**Proteome of the longissimus thoracis muscle in Arouquesa cattle, production system group 1 (1 to 201 of 604)**

Arouquesa is an autochthonous Portuguese cattle breed, traditionally raised under a mountain system and used for a protected-origin beef. Calves were raised under five production systems. These differed in feed supplementation (starter, grower or finishing) and in the ages at weaning and slaughter. Samples of the longissimus thoracis, a loin muscle used as beef, were taken at slaughter from animals in the first of these systems; which system this group corresponds to is not specified.

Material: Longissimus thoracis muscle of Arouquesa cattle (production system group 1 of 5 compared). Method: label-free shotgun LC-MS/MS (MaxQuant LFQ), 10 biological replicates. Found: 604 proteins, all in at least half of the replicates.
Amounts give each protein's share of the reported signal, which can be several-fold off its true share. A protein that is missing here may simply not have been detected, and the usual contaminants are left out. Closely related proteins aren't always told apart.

MYH2 (Myosin-2): 140000 ppm; ACTA1 (Actin, alpha skeletal muscle): 65000 ppm; MYH7 (Myosin-7): 48000 ppm; NEB (Nebulin): 39000 ppm; ALDOA (Fructose-bisphosphate aldolase): 32000 ppm; PYGM (Glycogen phosphorylase, muscle form): 32000 ppm; MYH1 (Myosin-1): 29000 ppm; GAPDH (Glyceraldehyde-3-phosphate dehydrogenase): 28000 ppm; MYLPF (Myosin regulatory light chain 2, skeletal muscle isoform): 27000 ppm; PKM (Pyruvate kinase): 27000 ppm; LDHA (L-lactate dehydrogenase A chain): 25000 ppm; ENO3 (Beta-enolase): 23000 ppm; MYL1 (Myosin light chain 1/3, skeletal muscle isoform): 20000 ppm; TPM1 (Tropomyosin alpha-1 chain): 20000 ppm; ACTN3 (Alpha-actinin-3): 19000 ppm; CKM (Creatine kinase M-type): 17000 ppm; TNNT3 (Troponin T fast skeletal muscle type): 17000 ppm; PGK1 (Phosphoglycerate kinase 1): 15000 ppm; TPI1 (Triosephosphate isomerase): 14000 ppm; FLNC (Filamin C): 14000 ppm; ALB (Albumin): 14000 ppm; MYBPC2 (Myosin binding protein C, fast type): 13000 ppm; MYOM2 (Myomesin 2): 13000 ppm; PGM1 (Phosphoglucomutase-1): 11000 ppm; ATP2A1 (Sarcoplasmic/endoplasmic reticulum calcium ATPase 1): 9700 ppm; ACTN2 (Alpha-actinin-2): 9700 ppm; MYBPC1 (MYBPC1 protein): 9200 ppm.
TPM2 (Tropomyosin beta chain): 9000 ppm; GPI (Glucose-6-phosphate isomerase): 8100 ppm; CA3 (Carbonic anhydrase 3): 8000 ppm; PFKM (ATP-dependent 6-phosphofructokinase, muscle type): 7100 ppm; PGAM2 (Phosphoglycerate mutase 2): 6400 ppm; MB (Myoglobin): 6100 ppm; AGL (Amylo-alpha-1, 6-glucosidase, 4-alpha-glucanotransferase): 6000 ppm; AK1 (Adenylate kinase isoenzyme 1): 5800 ppm; MYOM1 (Myomesin-1): 5300 ppm; CASQ1 (Calsequestrin): 5200 ppm; TNNI2 (Troponin I2, fast skeletal type): 4700 ppm; FHL1 (Four and a half LIM domains 1): 4500 ppm; CRYAB (Alpha-crystallin B chain): 4100 ppm; IGFN1 (Immunoglobulin like and fibronectin type III domain containing 1): 3900 ppm; HBA (Hemoglobin subunit alpha): 3700 ppm; GPD1 (Glycerol-3-phosphate dehydrogenase [NAD(+)], cytoplasmic): 3600 ppm; MYL2 (Myosin regulatory light chain 2, ventricular/cardiac muscle isoform): 3500 ppm; TNNT1 (Troponin T, slow skeletal muscle): 3400 ppm; ATP5F1B (ATP synthase F(1) complex catalytic subunit beta, mitochondrial): 3300 ppm; HSPA1B (Heat shock 70 kDa protein 1B): 3300 ppm; ATP5F1A (ATP synthase subunit alpha): 3100 ppm; PLEC (Plectin): 3100 ppm; TPM3 (Tropomyosin alpha-3 chain): 3000 ppm; MYH8 (Myosin heavy chain 8): 3000 ppm; CKMT2 (Creatine kinase S-type, mitochondrial): 2900 ppm; MDH2 (Malate dehydrogenase, mitochondrial): 2800 ppm; SLC25A4/SLC25A5 (ADP/ATP translocase 1): 2700 ppm.
LDB3 (LIM domain binding 3): 2700 ppm; DES (Desmin): 2600 ppm; HSPB1 (Heat shock protein beta-1): 2500 ppm; A0A3Q1MQU9 (Uncharacterized protein): 2400 ppm; PEBP1 (Phosphatidylethanolamine-binding protein 1): 2300 ppm; A0A3Q1NI96 (Ig-like domain-containing protein): 2300 ppm; PDLIM7 (PDZ and LIM domain protein 7): 2200 ppm; HSPA8 (Heat shock cognate 71 kDa protein): 2200 ppm; GOT2 (Aspartate aminotransferase, mitochondrial): 2100 ppm; ENO1 (Alpha-enolase): 2000 ppm; RYR1 (Ryanodine receptor 1): 1900 ppm; TNNI1 (Troponin I1, slow skeletal type): 1900 ppm; PDLIM5 (PDZ and LIM domain 5): 1900 ppm; EEF1A2 (Elongation factor 1-alpha 2): 1900 ppm; HBB (Hemoglobin subunit beta): 1800 ppm; MYOZ1 (Myozenin-1): 1800 ppm; TF (Serotransferrin): 1700 ppm; MYL3 (Myosin light chain 3): 1700 ppm; SRL (Sarcalumenin): 1700 ppm; A0A3Q1LJ98 (Uncharacterized protein): 1600 ppm; TRIM72 (Tripartite motif containing 72): 1600 ppm; ALDOC (Fructose-bisphosphate aldolase): 1600 ppm; KLHL41 (KBTBD10 protein): 1500 ppm; AMPD1 (AMP deaminase): 1400 ppm; IDH2 (Isocitrate dehydrogenase [NADP], mitochondrial): 1400 ppm; GOT1 (Aspartate aminotransferase, cytoplasmic): 1400 ppm; MYH13 (Myosin heavy chain 13): 1400 ppm, seen in 8 of 10.
MDH1 (Malate dehydrogenase, cytoplasmic): 1300 ppm; MYOT (Myotilin): 1300 ppm; A0A3Q1M6F2 (Uncharacterized protein): 1300 ppm; COL6A3 (Collagen type VI alpha 3 chain): 1300 ppm; ACO2 (Aconitate hydratase, mitochondrial): 1200 ppm; ANXA6 (Annexin A6): 1200 ppm; FBP2 (Fructose-1,6-bisphosphatase isozyme 2): 1200 ppm; PARK7 (Parkinson disease protein 7 homolog): 1200 ppm; TUBB4B/TUBB4A (Tubulin beta-4B chain): 1100 ppm; ATP2A2 (Calcium-transporting ATPase): 1100 ppm; ANKZF1 (tRNA endonuclease ANKZF1): 1100 ppm; APOBEC2 (Probable C->U-editing enzyme APOBEC-2): 1100 ppm; H4C9 (Histone H4): 1000 ppm; TNNC2 (Troponin C type 2 (Fast)): 990 ppm; H2AJ/H2AC20 (Histone H2A.J): 930 ppm; MYL6B (Myosin light chain 6B): 890 ppm; CS (Citrate synthase, mitochondrial): 830 ppm; PRDX6 (Peroxiredoxin-6): 820 ppm; LDHB (L-lactate dehydrogenase B chain): 810 ppm; DLD (Dihydrolipoyl dehydrogenase, mitochondrial): 800 ppm; ADSS1 (Adenylosuccinate synthetase isozyme 1): 800 ppm; PRDX1 (Peroxiredoxin-1): 780 ppm; PHKA1 (Phosphorylase b kinase regulatory subunit): 770 ppm; BIN1 (Bridging integrator 1): 740 ppm; MSRA (Mitochondrial peptide methionine sulfoxide reductase): 700 ppm; AHNAK (AHNAK nucleoprotein): 680 ppm; TUBA4A (Tubulin alpha-4A chain): 670 ppm.
PHKB (Phosphorylase b kinase regulatory subunit): 660 ppm; OGDH (2-oxoglutarate dehydrogenase complex component E1): 650 ppm; H2BC11 (Histone H2B): 650 ppm; YWHAG (14-3-3 protein gamma): 640 ppm; EEF2 (Elongation factor 2): 630 ppm; ACTN4 (Alpha-actinin-4): 600 ppm; YWHAE (14-3-3 protein epsilon): 600 ppm; UQCRC2 (Cytochrome b-c1 complex subunit 2, mitochondrial): 600 ppm; PRDX2 (Peroxiredoxin-2): 560 ppm; HSP90AA1 (Heat shock protein HSP 90-alpha): 550 ppm; CFL2 (Cofilin-2): 540 ppm; SMYD1 (SET and MYND domain containing 1): 540 ppm; PDLIM3 (PDZ and LIM domain protein 3): 540 ppm; GSTM1 (GSTM1 protein): 520 ppm; PDHB (Pyruvate dehydrogenase E1 component subunit beta, mitochondrial): 510 ppm; MT-CO2 (Cytochrome c oxidase subunit 2): 500 ppm; A0A3Q1NFY4 (Uncharacterized protein): 500 ppm; MYBPH (Myosin binding protein H): 490 ppm; MYOZ3 (Myozenin 3): 490 ppm; ATP5PO (ATP synthase peripheral stalk subunit OSCP, mitochondrial): 480 ppm; FH (Fumarate hydratase): 470 ppm; GLO1 (Lactoylglutathione lyase): 460 ppm; NNT (NAD(P) transhydrogenase, mitochondrial): 460 ppm; AKR1B1 (Aldo-keto reductase family 1 member B1): 450 ppm; MYOM3 (Myomesin 3): 450 ppm; GSTP1 (Glutathione S-transferase P): 450 ppm; COX4I1 (Cytochrome c oxidase subunit 4 isoform 1, mitochondrial): 440 ppm.
DLAT (Dihydrolipoyllysine-residue acetyltransferase component of pyruvate dehydrogenase complex): 430 ppm; CA2 (Carbonic anhydrase 2): 420 ppm; VDAC1 (Non-selective voltage-gated ion channel VDAC1): 410 ppm; TMOD4 (Tropomodulin-4): 410 ppm; VCL (Vinculin): 410 ppm; SOD1 (Superoxide dismutase [Cu-Zn]): 410 ppm; GYG1 (Glycogenin 1): 400 ppm; TXN (Thioredoxin): 390 ppm; ATP5PD (ATP synthase peripheral stalk subunit d, mitochondrial): 390 ppm; HSPG2 (Heparan sulfate proteoglycan 2): 390 ppm; PDHA1 (Pyruvate dehydrogenase E1 component subunit alpha, somatic form, mitochondrial): 380 ppm; COL6A1 (Collagen type VI alpha 1 chain): 380 ppm; UQCRC1 (Cytochrome b-c1 complex subunit 1, mitochondrial): 380 ppm; RTN2 (Reticulon): 380 ppm; CAPZB (F-actin-capping protein subunit beta): 370 ppm; H3-3A/H3-5 (Histone H3.3): 370 ppm; GYS1 (Glycogen [starch] synthase, muscle): 370 ppm; SYNPO2 (SYNPO2 protein): 360 ppm; RTN4 (Reticulon): 360 ppm; COL1A1 (Collagen alpha-1(I) chain): 350 ppm; UGP2 (UTP--glucose-1-phosphate uridylyltransferase): 350 ppm; VDAC2 (Non-selective voltage-gated ion channel VDAC2): 350 ppm; SUCLA2 (Succinate--CoA ligase [ADP-forming] subunit beta, mitochondrial): 350 ppm; SYNM (Synemin): 350 ppm; PCMT1 (Protein-L-isoaspartate(D-aspartate) O-methyltransferase): 340 ppm; NDUFS1 (NADH-ubiquinone oxidoreductase 75 kDa subunit, mitochondrial): 340 ppm; AHCY (Adenosylhomocysteinase): 330 ppm.
HADHA (HADHA protein): 330 ppm; PHKG1 (Phosphorylase kinase catalytic subunit gamma 1): 330 ppm; ALDH2 (Aldehyde dehydrogenase, mitochondrial): 330 ppm; SLC25A3 (Solute carrier family 25 member 3): 330 ppm; ACADVL (Very long-chain specific acyl-CoA dehydrogenase, mitochondrial): 330 ppm; ANXA2 (Annexin A2): 330 ppm; ACAT1 (Acetyl-CoA acetyltransferase, mitochondrial): 320 ppm; UQCRFS1 (Cytochrome b-c1 complex subunit Rieske, mitochondrial): 320 ppm; ATP5F1C (ATP synthase F(1) complex subunit gamma, mitochondrial): 320 ppm; WDR1 (WD repeat-containing protein 1): 320 ppm; ATP5PB (ATP synthase peripheral stalk subunit b, mitochondrial): 310 ppm; VCP (Transitional endoplasmic reticulum ATPase): 310 ppm; ACTB (Actin, cytoplasmic 1): 300 ppm; LMCD1 (LIM and cysteine-rich domains protein 1): 290 ppm; SUCLG1 (Succinate--CoA ligase [ADP/GDP-forming] subunit alpha, mitochondrial): 290 ppm; SLC25A11 (Mitochondrial 2-oxoglutarate/malate carrier protein): 290 ppm; NIPSNAP2 (Glioblastoma amplified sequence): 280 ppm; FKBP1A (Peptidyl-prolyl cis-trans isomerase FKBP1A): 280 ppm; CYCS (Cytochrome c): 280 ppm; ACSL1 (Acyl-CoA synthetase long-chain family member 1): 270 ppm; LGALS1 (Galectin-1): 270 ppm; LAMA2 (Laminin subunit alpha 2): 260 ppm; HPX (Hemopexin): 260 ppm; ATIC (Bifunctional purine biosynthesis protein ATIC): 260 ppm; IMMT (MICOS complex subunit MIC60): 260 ppm; BLVRB (Flavin reductase (NADPH)): 250 ppm; LMNA (Lamin A/C): 250 ppm.
A0A3Q1ME08 (Uncharacterized protein): 250 ppm; CSRP3 (Cysteine and glycine-rich protein 3): 250 ppm; IDH3A (Isocitrate dehydrogenase [NAD] subunit alpha, mitochondrial): 240 ppm; COL1A2 (Collagen alpha-2(I) chain): 240 ppm; COL6A2 (Collagen type VI alpha 2 chain): 240 ppm; SDHA (Succinate dehydrogenase [ubiquinone] flavoprotein subunit, mitochondrial): 240 ppm; G3N0F6 (Dystrophin): 240 ppm; NDUFA9 (NADH dehydrogenase [ubiquinone] 1 alpha subcomplex subunit 9, mitochondrial): 230 ppm; MUSTN1 (Musculoskeletal embryonic nuclear protein 1): 230 ppm; MYLK2 (Myosin light chain kinase 2, skeletal/cardiac muscle): 220 ppm; CMBL (Carboxymethylenebutenolidase homolog): 220 ppm; DCN (Decorin): 220 ppm.

Myofibrillar proteins lead the list: the fast myosin heavy chain MYH2, the slow MYH7, skeletal actin and nebulin. Glycolytic enzymes such as aldolase, GAPDH, pyruvate kinase and beta-enolase are also abundant, along with muscle glycogen phosphorylase and the fast MYH1. Together these reflect a mixed fibre population with a strong glycolytic component. Albumin and haemoglobin come from blood retained in the tissue. Values are each protein's share of total measured intensity, not absolute amounts.